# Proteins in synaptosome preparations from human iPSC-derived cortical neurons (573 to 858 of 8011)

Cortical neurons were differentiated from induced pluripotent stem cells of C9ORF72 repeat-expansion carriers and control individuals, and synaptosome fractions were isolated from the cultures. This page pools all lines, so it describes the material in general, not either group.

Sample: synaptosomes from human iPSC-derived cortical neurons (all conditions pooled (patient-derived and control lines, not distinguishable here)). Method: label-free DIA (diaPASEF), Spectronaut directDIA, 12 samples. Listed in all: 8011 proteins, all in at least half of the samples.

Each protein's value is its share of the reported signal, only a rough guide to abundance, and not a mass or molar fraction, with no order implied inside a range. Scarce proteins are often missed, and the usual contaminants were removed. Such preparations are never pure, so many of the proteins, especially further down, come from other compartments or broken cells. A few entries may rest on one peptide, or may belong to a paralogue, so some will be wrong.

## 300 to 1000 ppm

| Gene name | Protein | Usual location |
| --- | --- | --- |
| ABCD3 | ATP-binding cassette sub-family D member 3 | peroxisome |
| ACTN4 | Alpha-actinin-4 | nucleus and cytoplasm |
| ACTR2 | Actin-related protein 2 | cytoplasm and cytoskeleton |
| ALDH18A1 | Delta-1-pyrroline-5-carboxylate synthase | mitochondrion |
| AMPH | Amphiphysin | cytoplasmic vesicle and secretory vesicle |
| ATP1B3 | Sodium/potassium-transporting ATPase subunit beta-3 | apical cell membrane and basolateral cell membrane |
| ATP5F1D | ATP synthase F(1) complex subunit delta, mitochondrial | mitochondrion |
| ATP6V0A1 | V-type proton ATPase 116 kDa subunit a 1 | cytoplasmic vesicle and clathrin-coated vesicle membrane |
| CHMP5 | Charged multivesicular body protein 5 | cytoplasm and cytosol |
| CKMT1A | Creatine kinase U-type, mitochondrial | mitochondrion |
| CNBP | CCHC-type zinc finger nucleic acid binding protein | nucleus and cytoplasm |
| CNTN1 | Contactin-1 | cell membrane |
| CRYZL1 | Quinone oxidoreductase-like protein 1 | early endosome |
| CSNK2B | Casein kinase II subunit beta | nucleus |
| DARS1 | Aspartate--tRNA ligase, cytoplasmic | cytoplasm and cytosol |
| DNAJC11 | DnaJ homolog subfamily C member 11 | mitochondrion |
| ELAVL1 | ELAV-like protein 1 | cytoplasm and nucleus |
| EPB41L1 | Band 4.1-like protein 1 | cytoplasm and cytoskeleton |
| GDPD3 | Lysophospholipase D GDPD3 | membrane and cytoplasm |
| GPS1 | COP9 signalosome complex subunit 1 | cytoplasm and nucleus |
| GSTP1 | Glutathione S-transferase P | cytoplasm and mitochondrion |
| HINT1 | Adenosine 5'-monophosphoramidase HINT1 | cytoplasm and nucleus |
| HNRNPC | Heterogeneous nuclear ribonucleoproteins C1/C2 | nucleus |
| IGF2BP1 | Insulin-like growth factor 2 mRNA-binding protein 1 | nucleus and cytoplasm |
| IGF2BP2 | Insulin-like growth factor 2 mRNA-binding protein 2 | nucleus and cytoplasm |
| IGSF3 | Immunoglobulin superfamily member 3 | membrane |
| IMMT | MICOS complex subunit MIC60 | mitochondrion |
| ITGB1 | Integrin beta-1 | cell membrane and cell projection |
| LLGL1 | Lethal(2) giant larvae protein homolog 1 | early endosome membrane and Golgi |
| LSS | Lanosterol synthase | endoplasmic reticulum |
| LYPLA1 | Acyl-protein thioesterase 1 | cytoplasm and cell membrane |
| MAP4 | Microtubule-associated protein 4 | cytoplasm and cytoskeleton |
| MARS1 | Methionine--tRNA ligase, cytoplasmic | cytoplasm and cytosol |
| ME2 | NAD-dependent malic enzyme, mitochondrial | mitochondrion |
| MRPL40 | Large ribosomal subunit protein mL40 | mitochondrion |
| MRPL49 | Large ribosomal subunit protein mL49 | mitochondrion |
| MYL12B/MYL12A | Myosin regulatory light chain 12B |  |
| NAPA | Alpha-soluble NSF attachment protein | cell membrane |
| NDFIP1 | NEDD4 family-interacting protein 1 | endosome membrane and Golgi |
| NDRG1 | Protein NDRG1 | cytoplasm and cytosol |
| NDUFS4 | NADH dehydrogenase [ubiquinone] iron-sulfur protein 4, mitochondrial | mitochondrion |
| NDUFV1 | NADH dehydrogenase [ubiquinone] flavoprotein 1, mitochondrial | mitochondrion |
| NFASC | Neurofascin | cell membrane and cell junction |
| PAK1 | Serine/threonine-protein kinase PAK 1 | cytoplasm and cell junction |
| PFKM | ATP-dependent 6-phosphofructokinase, muscle type | cytoplasm |
| PGRMC2 | Membrane-associated progesterone receptor component 2 | membrane and nucleus |
| PLD3 | 5'-3' exonuclease PLD3 | endoplasmic reticulum and lysosome |
| POR | NADPH--cytochrome P450 reductase | endoplasmic reticulum |
| PSAT1 | Phosphoserine aminotransferase |  |
| PSMA1 | Proteasome subunit alpha type-1 | cytoplasm and nucleus |
| PSMC2 | 26S proteasome regulatory subunit 7 | cytoplasm |
| PUF60 | Poly(U)-binding-splicing factor PUF60 | nucleus |
| RALA | Ras-related protein Ral-A | cell membrane and cleavage furrow |
| RPL18 | Large ribosomal subunit protein eL18 | cytoplasm and cytosol |
| RPL24 | Large ribosomal subunit protein eL24 | cytoplasm |
| RPL37A | Large ribosomal subunit protein eL43 | cytoplasm |
| RPS12 | Small ribosomal subunit protein eS12 | cytoplasm and nucleus |
| SCRN1 | Secernin-1 | cytoplasm |
| SLC3A2 | Amino acid transporter heavy chain SLC3A2 | apical cell membrane and cell membrane |
| SLIRP | SRA stem-loop-interacting RNA-binding protein, mitochondrial | mitochondrion and nucleus |
| SNRPC | U1 small nuclear ribonucleoprotein C | nucleus |
| SRC | Proto-oncogene tyrosine-protein kinase Src | cell membrane and mitochondrion |
| SRRM2 | Serine/arginine repetitive matrix protein 2 | nucleus |
| SRSF9 | Serine/arginine-rich splicing factor 9 | nucleus |
| STRAP | Serine-threonine kinase receptor-associated protein | cytoplasm and nucleus |
| SUCLG1 | Succinate--CoA ligase [ADP/GDP-forming] subunit alpha, mitochondrial | mitochondrion |
| TMEM35A | Novel acetylcholine receptor chaperone | peroxisome and cytoplasmic vesicle |
| TOMM70 | Mitochondrial import receptor subunit TOM70 | mitochondrion |
| TRIM28 | Transcription intermediary factor 1-beta | nucleus |
| UQCR10 | Cytochrome b-c1 complex subunit 9 | mitochondrion |
| USO1 | General vesicular transport factor p115 | cytoplasm and cytosol |
| VBP1 | Prefoldin subunit 3 | cytoplasm and nucleus |

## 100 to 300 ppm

| Gene | Protein | Usual location |
| --- | --- | --- |
| AAK1 | AP2-associated protein kinase 1 | cell membrane and membrane |
| ABI1 | Abl interactor 1 | cytoplasm and nucleus |
| ABRACL | Costars family protein ABRACL |  |
| ACIN1 | Apoptotic chromatin condensation inducer in the nucleus | nucleus and nucleoplasm |
| ACLY | ATP-citrate synthase | cytoplasm and cytosol |
| ACOT7 | Cytosolic acyl coenzyme A thioester hydrolase | cytoplasm and cytosol |
| ACSL1 | Long-chain-fatty-acid--CoA ligase 1 | mitochondrion and peroxisome |
| ACSL3 | Fatty acid CoA ligase Acsl3 | mitochondrion and peroxisome |
| ACTR3B | Actin-related protein 3B | cytoplasm and cytoskeleton |
| ALDH5A1 | Succinate-semialdehyde dehydrogenase, mitochondrial | mitochondrion |
| ALDH7A1 | Alpha-aminoadipic semialdehyde dehydrogenase | cytoplasm and cytosol |
| ALDOC | Fructose-bisphosphate aldolase C |  |
| ANAPC4 | Anaphase-promoting complex subunit 4 | nucleus |
| ANXA6 | Annexin A6 | cytoplasm and melanosome |
| AP1B1 | AP-1 complex subunit beta-1 | Golgi and cytoplasmic vesicle |
| AP2A2 | AP-2 complex subunit alpha-2 | cell membrane and membrane |
| APBB2 | Amyloid beta precursor protein binding family B member 2 | endoplasmic reticulum and Golgi |
| APEX1 | DNA repair nuclease/redox regulator APEX1 | nucleus and nucleolus |
| APOO | MICOS complex subunit MIC26 | mitochondrion and secreted |
| ARF4 | ADP-ribosylation factor 4 | Golgi and membrane |
| ARHGAP1 | Rho GTPase-activating protein 1 | cytoplasm |
| ARL6IP1 | ADP-ribosylation factor-like protein 6-interacting protein 1 | endomembrane system and endoplasmic reticulum |
| ARL8B | ADP-ribosylation factor-like protein 8B | late endosome membrane and lysosome |
| ARMC1 | Armadillo repeat-containing protein 1 | cytoplasm and mitochondrion |
| ATP2B4 | Plasma membrane calcium-transporting ATPase 4 | cell membrane and cell projection |
| ATP5MF | ATP synthase F(0) complex subunit f, mitochondrial | mitochondrion |
| ATP6V1A | V-type proton ATPase catalytic subunit A | cytoplasm and cytosol |
| ATP6V1H | V-type proton ATPase subunit H | cytoplasmic vesicle and clathrin-coated vesicle membrane |
| ATXN2L | Ataxin-2-like protein | membrane and cytoplasm |
| CACYBP | Calcyclin-binding protein | nucleus and cytoplasm |
| CAMK2D | Calcium/calmodulin-dependent protein kinase type II subunit delta | cell membrane and sarcolemma |
| CAPRIN1 | Caprin-1 | cytoplasm and cytoplasmic ribonucleoprotein granule |
| CARS1 | Cysteine--tRNA ligase, cytoplasmic | cytoplasm |
| CASK | Peripheral plasma membrane protein CASK | nucleus and cytoplasm |
| CDC37 | Hsp90 co-chaperone Cdc37 | cytoplasm |
| CDH2 | Cadherin-2 | cell membrane and sarcolemma |
| CEP85 | Centrosomal protein of 85 kDa | cytoplasm and cytoskeleton |
| CHST2 | Carbohydrate sulfotransferase 2 | Golgi |
| CLASP1 | CLIP-associating protein 1 | cytoplasm and cytoskeleton |
| CLIC1 | Chloride intracellular channel protein 1 | nucleus and cytoplasm |
| CLU | Clusterin | secreted and cytoplasm |
| CMBL | Carboxymethylenebutenolidase homolog | cytoplasm and cytosol |
| CNPY3 | Protein canopy homolog 3 | endoplasmic reticulum |
| CNTROB | Centrobin | cytoplasm and cytoskeleton |
| COPS5 | COP9 signalosome complex subunit 5 | cytoplasm and cytosol |
| COPS8 | COP9 signalosome complex subunit 8 | cytoplasm and nucleus |
| CPNE3 | Copine-3 | nucleus and cytoplasm |
| CRKL | Crk-like protein |  |
| CTNNB1 | Catenin beta-1 | cytoplasm and nucleus |
| CTSB | Cathepsin B | lysosome and melanosome |
| CYFIP2 | Cytoplasmic FMR1-interacting protein 2 | cytoplasm and nucleus |
| DAZAP1 | DAZ-associated protein 1 | cytoplasm and nucleus |
| DCC | Netrin receptor DCC | membrane |
| DCTN4 | Dynactin subunit 4 | cytoplasm and cytoskeleton |
| DDX39A | ATP-dependent RNA helicase DDX39A | nucleus and cytoplasm |
| DDX3X | ATP-dependent RNA helicase DDX3X | cell membrane and nucleus |
| DEK | Protein DEK | nucleus |
| DIP2B | Disco-interacting protein 2 homolog B | cell projection and dendrite |
| DPYSL5 | Dihydropyrimidinase-related protein 5 | cytoplasm |
| DSTN | Destrin |  |
| DYNC1I1 | Cytoplasmic dynein 1 intermediate chain 1 | cytoplasm and chromosome |
| EBP | 3-beta-hydroxysteroid-Delta(8),Delta(7)-isomerase | endoplasmic reticulum and nucleus |
| ECHS1 | Enoyl-CoA hydratase, mitochondrial | mitochondrion |
| EDC3 | Enhancer of mRNA-decapping protein 3 | cytoplasm and p-body |
| EDF1 | Endothelial differentiation-related factor 1 | cytoplasm and nucleus |
| EIF2S3 | Eukaryotic translation initiation factor 2 subunit 3 | cytoplasm and cytosol |
| EIF3B | Eukaryotic translation initiation factor 3 subunit B | cytoplasm and stress granule |
| EIF3G | Eukaryotic translation initiation factor 3 subunit G | cytoplasm and nucleus |
| EIF3H | Eukaryotic translation initiation factor 3 subunit H | cytoplasm |
| EIF3L | Eukaryotic translation initiation factor 3 subunit L | cytoplasm |
| EIF5 | Eukaryotic translation initiation factor 5 | cytoplasm |
| EMC2 | ER membrane protein complex subunit 2 | endoplasmic reticulum |
| EPB41L2 | Band 4.1-like protein 2 | cytoplasm and cytoskeleton |
| EXOC4 | Exocyst complex component 4 | midbody and midbody ring |
| FKBP2 | Peptidyl-prolyl cis-trans isomerase FKBP2 | endoplasmic reticulum |
| FUBP1 | Far upstream element-binding protein 1 | nucleus |
| FUNDC2 | FUN14 domain-containing protein 2 | mitochondrion and nucleus |
| FXR2 | RNA-binding protein FXR2 | cytoplasm and cytoplasmic ribonucleoprotein granule |
| G3BP1 | Ras GTPase-activating protein-binding protein 1 | cytoplasm and cytosol |
| G3BP2 | Ras GTPase-activating protein-binding protein 2 | cytoplasm and stress granule |
| GABARAPL2 | Gamma-aminobutyric acid receptor-associated protein-like 2 | cytoplasmic vesicle and autophagosome |
| GART | Trifunctional purine biosynthetic protein adenosine-3 |  |
| GGH | Gamma-glutamyl hydrolase | secreted and extracellular space |
| GLIPR2 | Golgi-associated plant pathogenesis-related protein 1 | Golgi |
| GNA13 | Guanine nucleotide-binding protein subunit alpha-13 | cell membrane and melanosome |
| GNAZ | Guanine nucleotide-binding protein G(z) subunit alpha | membrane |
| GNB4 | Guanine nucleotide-binding protein subunit beta-4 |  |
| GNL1 | Guanine nucleotide-binding protein-like 1 |  |
| GOT1 | Aspartate aminotransferase, cytoplasmic | cytoplasm |
| GPX1 | Glutathione peroxidase 1 | cytoplasm and mitochondrion |
| GRB2 | Growth factor receptor-bound protein 2 | nucleus and cytoplasm |
| GRHPR | Glyoxylate reductase/hydroxypyruvate reductase |  |
| H1-2 | Histone H1.2 | nucleus and chromosome |
| H2AC20 | Histone H2A type 2-C | nucleus and chromosome |
| HMGB2 | High mobility group protein B2 | nucleus and chromosome |
| HNRNPUL2 | Heterogeneous nuclear ribonucleoprotein U-like protein 2 | nucleus |
| HSDL2 | Hydroxysteroid dehydrogenase-like protein 2 | peroxisome and mitochondrion |
| HTRA1 | Serine protease HTRA1 | cell membrane and secreted |
| HUWE1 | E3 ubiquitin-protein ligase HUWE1 | cytoplasm and nucleus |
| IDH3A | Isocitrate dehydrogenase [NAD] subunit alpha, mitochondrial | mitochondrion |
| IGFBP2 | Insulin-like growth factor-binding protein 2 | secreted |
| ILF2 | Interleukin enhancer-binding factor 2 | nucleus and nucleolus |
| IPO5 | Importin-5 | cytoplasm and nucleus |
| IST1 | IST1 homolog | cytoplasmic vesicle and cytoplasm |
| ITSN1 | Intersectin-1 | endomembrane system and synapse |
| KIF21A | Kinesin-like protein KIF21A | cytoplasm and cytoskeleton |
| KLC4 | Kinesin light chain 4 | cytoplasm and cytoskeleton |
| L1CAM | Neural cell adhesion molecule L1 | cell membrane and cell projection |
| LANCL1 | Glutathione S-transferase LANCL1 | cytoplasm and cell membrane |
| LARP1 | La-related protein 1 | cytoplasm and cytoplasmic granule |
| LETM1 | Mitochondrial proton/calcium exchanger protein | mitochondrion |
| LIN7C | Protein lin-7 homolog C | cell membrane and basolateral cell membrane |
| LONP1 | Lon protease homolog, mitochondrial | mitochondrion |
| LRIF1 | Ligand-dependent nuclear receptor-interacting factor 1 | chromosome and nucleus |
| LY6H | Lymphocyte antigen 6H | cell membrane |
| MACROD1 | ADP-ribose glycohydrolase MACROD1 | nucleus |
| MAP1LC3B2/MAP1LC3B | Microtubule-associated protein 1 light chain 3 beta 2 | cytoplasmic vesicle and autophagosome membrane |
| MAP2K2 | Dual specificity mitogen-activated protein kinase kinase 2 | cytoplasm and membrane |
| MAP4K4 | Mitogen-activated protein kinase kinase kinase kinase 4 | cytoplasm |
| MAPK1 | Mitogen-activated protein kinase 1 | cytoplasm and cytoskeleton |
| MDK | Midkine | secreted |
| MGST3 | Glutathione S-transferase 3, mitochondrial | mitochondrion |
| MOB1B/MOB1A | MOB kinase activator 1B | cytoplasm and nucleus |
| MTX1 | Metaxin-1 | membrane and mitochondrion |
| MYO5A | Unconventional myosin-Va |  |
| NAGA | Alpha-N-acetylgalactosaminidase | lysosome |
| NAGK | N-acetyl-D-glucosamine kinase |  |
| NCOA5 | Nuclear receptor coactivator 5 | nucleus |
| NDUFA12 | NADH dehydrogenase [ubiquinone] 1 alpha subcomplex subunit 12 | mitochondrion |
| NDUFA4 | Cytochrome c oxidase subunit NDUFA4 | mitochondrion |
| NDUFAF2 | NADH dehydrogenase [ubiquinone] 1 alpha subcomplex assembly factor 2 | mitochondrion |
| NDUFS1 | NADH-ubiquinone oxidoreductase 75 kDa subunit, mitochondrial | mitochondrion |
| NDUFS3 | NADH dehydrogenase [ubiquinone] iron-sulfur protein 3, mitochondrial | mitochondrion |
| NECAP1 | Adaptin ear-binding coat-associated protein 1 | cytoplasmic vesicle and clathrin-coated vesicle membrane |
| NME1 | Nucleoside diphosphate kinase A | cytoplasm and nucleus |
| NRAS | GTPase NRas | cell membrane and Golgi |
| NRCAM | Neuronal cell adhesion molecule | cell membrane and cell projection |
| OXCT1 | Succinyl-CoA:3-ketoacid coenzyme A transferase 1, mitochondrial | mitochondrion |
| PA2G4 | Proliferation-associated protein 2G4 | cytoplasm and nucleus |
| PAK2 | Serine/threonine-protein kinase PAK 2 | cytoplasm and nucleus |
| PCMT1 | Protein-L-isoaspartate(D-aspartate) O-methyltransferase | cytoplasm and cytosol |
| PDHX | Pyruvate dehydrogenase protein X component, mitochondrial | mitochondrion |
| PGLS | 6-phosphogluconolactonase | cytoplasm |
| PGM2L1 | Glucose 1,6-bisphosphate synthase | cytoplasm and cytosol |
| PGRMC1 | Membrane-associated progesterone receptor component 1 | microsome membrane and smooth endoplasmic reticulum membrane |
| PHF5A | PHD finger-like domain-containing protein 5A | nucleus |
| PIK3CA | Phosphatidylinositol 4,5-bisphosphate 3-kinase catalytic subunit alpha isoform |  |
| PLCB1 | 1-phosphatidylinositol 4,5-bisphosphate phosphodiesterase beta-1 | nucleus and cytoplasm |
| PLEC | Plectin | cytoplasm and cytoskeleton |
| PLXNA1 | Plexin-A1 | cell membrane |
| PPAT | Amidophosphoribosyltransferase |  |
| PPP1R12A | Protein phosphatase 1 regulatory subunit 12A | cytoplasm and cytoskeleton |
| PPP1R12C | Protein phosphatase 1 regulatory subunit 12C | cytoplasm and cytoskeleton |
| PPP2CA | Serine/threonine-protein phosphatase 2A catalytic subunit alpha isoform | cytoplasm and nucleus |
| PPP2R2A | Serine/threonine-protein phosphatase 2A 55 kDa regulatory subunit B alpha isoform |  |
| PPP2R5E | Serine/threonine-protein phosphatase 2A 56 kDa regulatory subunit epsilon isoform | cytoplasm |
| PPP3CA | Protein phosphatase 3 catalytic subunit alpha | cytoplasm and cell membrane |
| PPP3CB | Serine/threonine-protein phosphatase 2B catalytic subunit beta isoform | cytoplasm |
| PPT1 | Palmitoyl-protein thioesterase 1 | lysosome and secreted |
| PRKRA | Interferon-inducible double-stranded RNA-dependent protein kinase activator A | cytoplasm and perinuclear region |
| PRNP | Major prion protein | cell membrane and Golgi |
| PSMB3 | Proteasome subunit beta type-3 | cytoplasm and nucleus |
| PTPN11 | Tyrosine-protein phosphatase non-receptor type 11 | cytoplasm and nucleus |
| RAB18 | Ras-related protein Rab-18 | endoplasmic reticulum and Golgi |
| RAB27A | Ras-related protein Rab-27A | membrane and melanosome |
| RAB2B | Ras-related protein Rab-2B | cell membrane and endoplasmic reticulum |
| RAB35 | Ras-related protein Rab-35 | cell membrane and membrane |
| RAB8A | Ras-related protein Rab-8A | cell membrane and Golgi |
| RAB8B | Ras-related protein Rab-8B | cell membrane and cytoplasmic vesicle |
| RABL6 | Rab-like protein 6 | cytoplasm and nucleus |
| RAD54B | DNA repair and recombination protein RAD54B | nucleus |
| RBBP4 | Histone-binding protein RBBP4 | nucleus and chromosome |
| RBM14 | RNA-binding protein 14 | nucleus and nucleolus |
| REEP5 | Receptor expression-enhancing protein 5 | endoplasmic reticulum and sarcoplasmic reticulum membrane |
| RPL10 | Large ribosomal subunit protein uL16 | cytoplasm |
| RPL31 | Large ribosomal subunit protein eL31 | cytoplasm |
| RPL35A | Large ribosomal subunit protein eL33 | cytoplasm |
| RPL6 | Large ribosomal subunit protein eL6 | cytoplasm and cytosol |
| RPN1 | Dolichyl-diphosphooligosaccharide--protein glycosyltransferase subunit 1 | endoplasmic reticulum and melanosome |
| RPN2 | Dolichyl-diphosphooligosaccharide--protein glycosyltransferase subunit 2 | endoplasmic reticulum |
| RPS11 | Small ribosomal subunit protein uS17 | cytoplasm and nucleus |
| RPS15 | Small ribosomal subunit protein uS19 | cytoplasm |
| RTRAF | RNA transcription, translation and transport factor protein | nucleus and cytoplasm |
| SARS1 | Serine--tRNA ligase, cytoplasmic | cytoplasm and nucleus |
| SCARB2 | Lysosome membrane protein 2 | lysosome |
| SCGN | Secretagogin | cytoplasm and secreted |
| SEC16A | Protein transport protein Sec16A | endoplasmic reticulum and Golgi |
| SEC23A | Protein transport protein Sec23A | cytoplasmic vesicle and copii-coated vesicle membrane |
| SLC1A3 | Excitatory amino acid transporter 1 | cell membrane |
| SLC25A22 | Mitochondrial glutamate carrier 1 | mitochondrion |
| SLC7A5 | Large neutral amino acids transporter small subunit 1 | apical cell membrane and cell membrane |
| SPNS1 | Protein spinster homolog 1 | lysosome and mitochondrion |
| SPTBN2 | Spectrin beta chain, non-erythrocytic 2 | cytoplasm and cytoskeleton |
| SRGAP1 | SLIT-ROBO Rho GTPase-activating protein 1 |  |
| SRGAP2 | SLIT-ROBO Rho GTPase-activating protein 2 | cell membrane and cell projection |
| SRGAP3 | SLIT-ROBO Rho GTPase-activating protein 3 |  |
| SRP14 | Signal recognition particle 14 kDa protein | cytoplasm |
| STK39 | STE20/SPS1-related proline-alanine-rich protein kinase | cytoplasm and nucleus |
| SYNGR1 | Synaptogyrin-1 | cytoplasmic vesicle and secretory vesicle |
| TFRC | Transferrin receptor protein 1 | cell membrane and melanosome |
| TIMM44 | Mitochondrial import inner membrane translocase subunit TIM44 | mitochondrion |
| TIPRL | TIP41-like protein | cytoplasm |
| TMEM167A | Protein kish-A | Golgi |
| TMSB4X | Thymosin beta-4 | cytoplasm and cytoskeleton |
| TMX1 | Thioredoxin-related transmembrane protein 1 | endoplasmic reticulum and mitochondrion |
| TOMM7 | Mitochondrial import receptor subunit TOM7 homolog | mitochondrion |
| TPP2 | Tripeptidyl-peptidase 2 | cytoplasm and nucleus |
| TRA2A | Transformer-2 protein homolog alpha | nucleus |
| TRIM2 | Tripartite motif-containing protein 2 | cytoplasm |
| TWF1 | Twinfilin-1 | cytoplasm and cytoskeleton |
| TXNL1 | Thioredoxin-like protein 1 | cytoplasm and nucleus |
| UGGT1 | UDP-glucose:glycoprotein glucosyltransferase 1 | endoplasmic reticulum |
| VMA21 | Vacuolar ATPase assembly integral membrane protein VMA21 | endoplasmic reticulum and cytoplasmic vesicle |
| ZNF428 | Zinc finger protein 428 |  |